Itgb1 – Integrin beta-1, Mus musculus [P09055] (entries 1 to 292 of 584)

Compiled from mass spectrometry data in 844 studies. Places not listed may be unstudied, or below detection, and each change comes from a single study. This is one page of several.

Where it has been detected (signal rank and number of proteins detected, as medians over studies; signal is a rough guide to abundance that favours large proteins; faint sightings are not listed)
kidney glomerulus  rank 21 of 8800 (1 study)
podocytes  rank 28 of 5500 (2 studies, 25 to 32)
aortic root  rank 24 of 2400 (1 study)
mesangial cells  rank 36 of 3500 (1 study)
glomeruli  rank 80 of 9700 (1 study)
glomerulus  rank 57 of 4200 (5 studies, 29 to 130)
superior mesenteric artery  rank 45 of 2400 (1 study)
glomerular endothelial cells  rank 60 of 4000 (1 study)
KP-1 cells  rank 58 of 3600 (1 study)
liver sinusoidal endothelial cells  rank 83 of 6500 (1 study)
liver endothelial cells  rank 69 of 4100 (1 study)
pulmonary artery smooth muscle cells  rank 51 of 2200 (1 study)
renal proximal tubule cells  rank 57 of 2000 (1 study)
pericytes  rank 91 of 5000 (1 study)
brain endothelial cells  rank 77 of 3100 (7 studies, 28 to 230)
KPK cells  rank 120 of 3700 (1 study)
lung  rank 140 of 5000 (22 studies, middle half 120 to 190)
intestinal smooth muscle  rank 66 of 960 (1 study)
tenocytes  rank 170 of 6200 (1 study)
cerebral microvessels  rank 110 of 2300 (1 study)
cortical astrocytes  rank 150 of 3900 (2 studies, 92 to 200)
aorta  rank 130 of 2800 (6 studies, 66 to 290)
gonadal white adipocytes  rank 210 of 7600 (1 study)
mIMCD-3 cells  rank 180 of 5100 (2 studies)
GT1-7 cells  rank 150 of 3700 (1 study)
CLU177 cells  rank 170 of 4100 (1 study)
E0771 cells  rank 210 of 6000 (1 study)
thoracic aorta  rank 180 of 4400 (2 studies, 110 to 260)
skeletal muscle endothelial cells  rank 81 of 810 (1 study)
bEnd.3 cells  rank 220 of 5300 (2 studies, 200 to 240)
heart endothelial cells  rank 88 of 820 (1 study)
back skin dermis  rank 140 of 1900 (1 study)
stomach  rank 280 of 7700 (3 studies, 250 to 300)
TtT/GF cells  rank 140 of 2000 (1 study)
NCU10K cells  rank 200 of 3600 (1 study)
lung endothelial cells  rank 98 of 900 (1 study)
lymph node fibroblastic reticular cells  rank 180 of 2800 (1 study)
MPC3 cells  rank 170 of 2500 (1 study)
intestine  rank 270 of 6000 (4 studies, 190 to 460)
aortic arch  rank 140 of 1700 (3 studies, 120 to 190)
calvarial osteoblasts  rank 260 of 4800 (1 study)
colon epithelium (Mus musculus with Citrobacter rodentium)  rank 300 of 6300 (1 study)
pancreatic cancer cells  rank 330 of 7100 (1 study)
embryonic fibroblasts  rank 270 of 4800 (26 studies, middle half 190 to 370)
colon  rank 220 of 3300 (12 studies, middle half 190 to 280)
blood basophils  rank 240 of 3700 (1 study)
somites  rank 350 of 7500 (1 study)
cecum  rank 260 of 4200 (1 study)
Y1 cells  rank 240 of 3400 (1 study)
small mesenteric artery  rank 140 of 1100 (1 study)
liver-recruited macrophages  rank 290 of 4600 (1 study)
skin fibroblasts  rank 310 of 5400 (1 study)
large intestine  rank 380 of 7300 (1 study)
lung fibroblasts  rank 380 of 7100 (1 study)
jejunum  rank 300 of 4500 (4 studies, 220 to 430)
colon (Mus musculus with Citrobacter rodentium)  rank 330 of 4700 (1 study)
MutuDC cells  rank 380 of 6400 (1 study)
colon epithelial cells  rank 330 of 4700 (5 studies, 140 to 530)
hepatoma cells  rank 460 of 8600 (1 study)
NSC-34 cells  rank 400 of 6300 (1 study)
distal colon  rank 390 of 6000 (1 study)
visceral adipose tissue  rank 400 of 6300 (2 studies, 280 to 520)
anterior presomitic mesoderm  rank 440 of 7500 (1 study)
lung adenocarcinoma cells  rank 380 of 5500 (1 study)
MEF cells  rank 370 of 5100 (1 study)
Pfa1 cells  rank 330 of 4100 (1 study)
peritoneal exudate cells  rank 350 of 4700 (1 study)
embryo head  rank 440 of 7400 (1 study)
kidney (Mus musculus with Mouse kidney parvovirus)  rank 240 of 2100 (1 study)
cecal submucosal edema  rank 240 of 2100 (1 study)
right atrium  rank 400 of 5500 (2 studies, 320 to 470)
cardiac outflow tract  rank 420 of 6200 (1 study)
gonadal white adipose tissue  rank 170 of 1000 (1 study)
subcutaneous adipose tissue  rank 420 of 6200 (2 studies, 280 to 570)
alveolar type 2 cells  rank 330 of 3700 (1 study)
proximal colon  rank 420 of 5900 (1 study)
ML-1 cells  rank 450 of 7000 (1 study)
iKras PDAC cells  rank 390 of 5100 (1 study)
nucleus pulposus  rank 350 of 4300 (1 study)
Neuro-2a cells  rank 390 of 5200 (4 studies, 200 to 930)
spleen  rank 440 of 6300 (12 studies, middle half 320 to 540)
sciatic nerve  rank 410 of 5500 (6 studies, 240 to 820)
small cell lung cancer cells  rank 430 of 5700 (1 study)
left atrium  rank 410 of 5300 (2 studies, 390 to 440)
ovary  rank 480 of 6900 (2 studies, 300 to 660)
abscess interface (Mus musculus with Staphylococcus aureus)  rank 270 of 2200 (1 study)
posterior presomitic mesoderm  rank 500 of 7400 (1 study)
circle of Willis  rank 370 of 4000 (1 study)
heart infarct border zone  rank 320 of 2900 (1 study)
forebrain  rank 520 of 7600 (1 study)
NIH-3T3 cells  rank 420 of 4900 (7 studies, 220 to 870)
carotid artery  rank 100 of 300 (1 study)
B16 cells  rank 450 of 5600 (1 study)
C2C12 myotubes  rank 360 of 3700 (4 studies, 320 to 920)
diaphragm  rank 470 of 6100 (1 study)
epididymal white adipose tissue  rank 420 of 4800 (5 studies, 340 to 2100)
peritoneal mast cells  rank 420 of 4700 (1 study)
LLC cells  rank 460 of 5500 (1 study)
fibroblasts  rank 510 of 6400 (2 studies, 160 to 860)
RIL-175 cells  rank 280 of 1900 (1 study)
ear dermis  rank 290 of 2000 (1 study)
Hoxb8-FL cells  rank 330 of 2600 (1 study)
peritoneal macrophages  rank 540 of 6800 (1 study)
orthotopic ovarian tumor  rank 200 of 930 (1 study)
J774A.1 cells  rank 510 of 5900 (1 study)
spinal cord neural stem cells  rank 480 of 5400 (1 study)
gonadal adipose tissue  rank 530 of 6400 (1 study)
muscle satellite cells  rank 350 of 2700 (1 study)
LM3 cells  rank 520 of 5800 (1 study)
intestinal crypt (Paneth cell-enriched)  rank 220 of 1000 (1 study)
muscle stem cells  rank 520 of 5900 (2 studies, 220 to 820)
intestinal villus  rank 220 of 1000 (1 study)
C2C12 cells  rank 540 of 6100 (2 studies, 490 to 590)
dorsal root ganglion  rank 620 of 7900 (3 studies, 280 to 670)
primary myoblasts  rank 500 of 5000 (2 studies, 300 to 700)
AML12 cells  rank 450 of 4100 (3 studies, 220 to 470)
kidney tubules  rank 550 of 6100 (2 studies, 370 to 720)
right ventricle  rank 500 of 4800 (4 studies, 440 to 620)
intestinal organoids  rank 490 of 4600 (3 studies, 310 to 1200)
pluripotent stem cells  rank 610 of 7000 (1 study)
adipose tissue  rank 590 of 6500 (1 study)
kidney  rank 510 of 4600 (29 studies, middle half 380 to 690)
subcutaneous white adipose tissue  rank 590 of 6100 (3 studies, 440 to 860)
kidney medullary cells  rank 500 of 4200 (1 study)
B16-F10 cells  rank 660 of 7400 (1 study)
heart  rank 450 of 3400 (36 studies, middle half 370 to 620)
lung tumor  rank 550 of 5000 (2 studies, 380 to 730)
femur  rank 620 of 6200 (1 study)
macrophages  rank 580 of 5500 (2 studies, 560 to 610)
left ventricle  rank 550 of 4700 (6 studies, 460 to 840)
feces (microbial community with Mus musculus)  rank 220 of 750 (1 study)
tendon  rank 450 of 3000 (2 studies, 330 to 570)
granulosa cells  rank 470 of 3200 (1 study)
heart left ventricle  rank 450 of 2900 (7 studies, 290 to 520)
MH22a cells  rank 690 of 6300 (1 study)
CT26 cells  rank 400 of 2100 (1 study)
bone marrow-derived macrophages  rank 530 of 3600 (13 studies, middle half 490 to 860)
cultured microglia  rank 750 of 7000 (1 study)
intestinal epithelial cells  rank 760 of 7300 (1 study)
forepaw  rank 530 of 3500 (1 study)
soleus muscle  rank 600 of 4500 (6 studies, 420 to 980)
cardiac endothelial cells  rank 420 of 2100 (1 study)
kidney abscess (Mus musculus with Staphylococcus aureus)  rank 420 of 2100 (1 study)
forearm bone  rank 740 of 6400 (1 study)
cortico-hippocampal neurons  rank 570 of 3800 (1 study)
CGR8 cells  rank 730 of 6000 (1 study)
Hoxb8-derived macrophages  rank 680 of 5100 (2 studies, 600 to 760)
MC3T3 cells  rank 210 of 480 (1 study)
spinal cord macrophages  rank 880 of 8400 (1 study)
trachea  rank 340 of 1300 (1 study)
IMG microglial cells  rank 850 of 7700 (2 studies, 700 to 1000)
middle cerebral artery  rank 320 of 1100 (1 study)
lineage-negative bone marrow cells  rank 620 of 4000 (1 study)
ileum (Mus musculus with Schistosoma mansoni)  rank 320 of 1100 (1 study)
lens  rank 550 of 3100 (2 studies, 510 to 590)
submandibular gland  rank 620 of 3900 (1 study)
brown adipose tissue  rank 630 of 3800 (12 studies, middle half 450 to 690)
3T3-L1 adipocytes  rank 560 of 3000 (1 study)
calvaria  rank 690 of 4600 (1 study)
intestinal crypts  rank 630 of 3800 (2 studies, 100 to 1200)
blood progenitor cells  rank 940 of 8300 (1 study)
cortical thymic epithelial cells  rank 560 of 2900 (1 study)
pancreatic epithelial cells  rank 770 of 5400 (1 study)
pelvis  rank 820 of 6100 (1 study)
natural killer cells  rank 710 of 4600 (2 studies, 630 to 800)
bone marrow inflammatory monocytes  rank 870 of 6700 (1 study)
Ba/F3 cells  rank 750 of 4900 (3 studies, 670 to 960)
primary hepatocytes  rank 760 of 4900 (2 studies, 420 to 1100)
embryonic heart ventricle  rank 240 of 500 (1 study)
Pfa1 embryonic fibroblasts  rank 470 of 1900 (1 study)
small intestine epithelium  rank 710 of 4200 (2 studies, 650 to 770)
head  rank 830 of 5800 (1 study)
sublingual gland  rank 680 of 3900 (1 study)
muscle-tendon junction  rank 650 of 3400 (1 study)
astrocytes  rank 920 of 6800 (2 studies, 620 to 1200)
hepatocytes  rank 820 of 5300 (4 studies, 200 to 2200)
N9 microglia  rank 900 of 6300 (1 study)
BV-2 cells  rank 880 of 6000 (5 studies, 700 to 1500)
pancreatic cancer organoids  rank 810 of 5100 (1 study)
kidney cortex  rank 480 of 1700 (2 studies, 450 to 510)
ileum  rank 460 of 1600 (3 studies, 340 to 1000)
retinal progenitor cells  rank 810 of 4700 (1 study)
paw skin  rank 980 of 6900 (2 studies, 920 to 1000)
thymus  rank 1100 of 7800 (3 studies, 920 to 1300)
cortical GFP-negative cells  rank 750 of 3900 (2 studies, 680 to 810)
mammary tumor cells  rank 630 of 2800 (2 studies, 490 to 770)
prostate  rank 680 of 3100 (2 studies, 670 to 700)
osteoclasts  rank 720 of 3400 (1 study)
microglia  rank 930 of 5600 (10 studies, middle half 670 to 1200)
immortalized bone marrow-derived macrophages  rank 830 of 4400 (5 studies, 720 to 1000)
cortical cultures  rank 810 of 4200 (1 study)
splenic red pulp macrophages  rank 1000 of 6400 (1 study)
Hepa 1-6 cells  rank 980 of 6100 (2 studies, 800 to 1200)
lung tumor-derived cells  rank 540 of 1800 (1 study)
neural stem cells  rank 760 of 3600 (4 studies, 480 to 1300)
skeletal muscle  rank 730 of 3300 (15 studies, middle half 540 to 940)
mast cells  rank 1000 of 6600 (1 study)
hematopoietic stem cells  rank 510 of 1500 (3 studies, 470 to 690)
small intestine  rank 1000 of 6000 (2 studies, 470 to 1600)
hepatocellular carcinoma tumor  rank 440 of 1100 (1 study)
cardiomyocytes  rank 570 of 1800 (3 studies, 360 to 630)
embryonic stem cells  rank 950 of 5000 (25 studies, middle half 720 to 1400)
bone marrow monocytes  rank 870 of 4100 (1 study)
gastric epithelial cells  rank 900 of 4400 (1 study)
blood serum  rank 380 of 790 (2 studies, 270 to 490)
EpH4 cells  rank 590 of 1800 (1 study)
pancreatic islets  rank 1100 of 5900 (5 studies, 570 to 1800)
back skin  rank 830 of 3600 (1 study)
preosteoclasts  rank 1000 of 5600 (1 study)
blood myeloid cells  rank 1100 of 6000 (1 study)
primary neurons  rank 1000 of 5000 (2 studies, 470 to 1600)
gastrocnemius muscle  rank 810 of 3100 (6 studies, 380 to 1200)
cytotoxic T cells  rank 1200 of 6600 (5 studies, 980 to 1900)
hematopoietic progenitor cells  rank 1200 of 6600 (1 study)
induced regulatory T cells  rank 910 of 3800 (1 study)
reprogrammed hepatocytes  rank 920 of 3800 (1 study)
hippocampal slice culture  rank 630 of 1800 (1 study)
cortical cultures (Mus musculus with Human alphaherpesvirus 1)  rank 960 of 4100 (1 study)
bone marrow  rank 1000 of 4400 (4 studies, 530 to 1200)
cornea  rank 520 of 1100 (1 study)
embryonic cerebral cortex  rank 1200 of 6200 (2 studies, 1100 to 1300)
neuroblastoma tumor  rank 1400 of 8200 (2 studies, 870 to 1900)
spinal cord stem cell cultures  rank 1100 of 4900 (1 study)
liver  rank 1100 of 4800 (90 studies, middle half 860 to 1200)
T-cell blasts  rank 1000 of 4100 (1 study)
AML cells  rank 1200 of 5600 (1 study)
pancreas  rank 1300 of 7000 (3 studies, 510 to 1400)
preMegE bone marrow progenitors  rank 1000 of 4200 (1 study)
hippocampal neurons  rank 1400 of 7300 (2 studies, 760 to 2000)
blood plasma  rank 530 of 1100 (5 studies, 320 to 750)
immortalized macrophages  rank 970 of 3400 (2 studies, 850 to 1100)
tibialis anterior muscle  rank 740 of 2000 (3 studies, 640 to 830)
spermatogonia  rank 1300 of 5900 (2 studies)
Th17 cells  rank 1100 of 4600 (2 studies, 1100 to 1200)
lung neutrophils  rank 1100 of 4000 (2 studies, 560 to 1600)
bone marrow-derived dendritic cells  rank 930 of 2900 (2 studies, 780 to 1100)
BMA3.1A7 cells  rank 1300 of 5500 (1 study)
oocytes  rank 1000 of 3600 (4 studies, 770 to 2200)
suprachiasmatic nucleus  rank 680 of 1500 (1 study)
cancer-associated fibroblasts  rank 1300 of 5500 (1 study)
blastocyst  rank 1200 of 4400 (3 studies, 910 to 1300)
muscle  rank 820 of 2200 (2 studies, 520 to 1100)
tail tendon  rank 850 of 2300 (1 study)
gastruloids  rank 1300 of 5000 (1 study)
fetal liver HSPCs  rank 1100 of 3800 (1 study)
MIN6 cells  rank 1400 of 5600 (2 studies, 1200 to 1600)
skin  rank 960 of 2600 (4 studies, 440 to 1200)
testis  rank 1400 of 5200 (9 studies, middle half 910 to 1600)
neural retina  rank 1500 of 6200 (2 studies)
lymph node T cells  rank 1600 of 7000 (1 study)
CD4+ T cells  rank 1600 of 7100 (7 studies, 1100 to 2900)
Paneth cells (Mus musculus with Salmonella enterica)  rank 1300 of 4600 (1 study)
cultured hippocampal neurons  rank 1300 of 4400 (1 study)
skeletal muscle fibers  rank 750 of 1500 (3 studies, 400 to 900)
monocytic MDSCs  rank 850 of 1900 (1 study)
Paneth cells  rank 1300 of 4600 (1 study)
bone marrow-derived macrophages (Mus musculus with Mycobacterium avium)  rank 940 of 2100 (1 study)
colon absorptive progenitor cells  rank 820 of 1600 (1 study)
sperm  rank 1300 of 4200 (3 studies, 900 to 1800)
colon crypt stem cells  rank 820 of 1600 (1 study)
ascites  rank 780 of 1500 (2 studies, 710 to 860)
thalamus  rank 1900 of 8800 (1 study)
RAW264.7 cells  rank 1500 of 5100 (4 studies, 1100 to 1800)
alveolar macrophages  rank 1300 of 4000 (1 study)
cortical neurons (Mus musculus with West Nile virus)  rank 1500 of 4800 (1 study)
γδT17 cells  rank 1600 of 6100 (1 study)
colon enterocytes  rank 820 of 1500 (1 study)
colon secretory progenitor cells  rank 710 of 1100 (1 study)
leukemia stem cells  rank 1700 of 6100 (2 studies, 1500 to 1900)
embryo  rank 1600 of 5400 (2 studies, 900 to 2300)
LSK hematopoietic stem and progenitor cells  rank 840 of 1500 (1 study)
preCFU-E bone marrow progenitors  rank 1400 of 4400 (1 study)
MII oocytes  rank 1600 of 5200 (3 studies, 1500 to 2000)
CD8+ T cells  rank 1800 of 6500 (13 studies, middle half 1000 to 2900)
rectus femoris muscle  rank 1100 of 2700 (1 study)
spermatocytes  rank 1800 of 7000 (1 study)
neocortex  rank 1600 of 5100 (1 study)
Th2 cells  rank 1900 of 7200 (2 studies, 1700 to 2000)
bone marrow-derived dendritic cells (Mus musculus with Murine coronavirus)  rank 1200 of 2600 (1 study)
lacrimal gland  rank 880 of 1500 (1 study)
quadriceps muscle  rank 1300 of 3100 (3 studies, 790 to 1400)
cortical neurons  rank 1700 of 5500 (7 studies, 1000 to 2600)
full-grown oocytes  rank 1300 of 3200 (2 studies, 760 to 1900)
peripheral nerve  rank 1300 of 2900 (1 study)
T cells  rank 1900 of 6100 (3 studies, 1500 to 2200)
frontal cortex  rank 1700 of 5400 (2 studies, 1400 to 2100)
ventral tegmental area  rank 1400 of 3200 (1 study)
late 2-cell embryo  rank 1700 of 5200 (2 studies, 1700 to 1800)
prefrontal cortex  rank 1800 of 5600 (4 studies, 1500 to 2500)
mixed forebrain culture  rank 1400 of 3300 (1 study)
Hoxb8 progenitor cells  rank 1700 of 4800 (1 study)
activated T cells  rank 1200 of 2300 (1 study)